# Felis catus Plastin-3 (PLS3)

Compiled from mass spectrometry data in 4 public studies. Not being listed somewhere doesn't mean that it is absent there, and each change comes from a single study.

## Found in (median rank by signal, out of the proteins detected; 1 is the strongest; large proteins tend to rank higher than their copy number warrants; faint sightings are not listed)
• renal medulla	rank 190 of 2400 (1 study)
• renal cortex	rank 250 of 2600 (1 study)
• oocytes	rank 400 of 3200 (1 study)
• connective tissue	rank 940 of 1800 (1 study)
• blood serum	rank 920 of 1600 (1 study)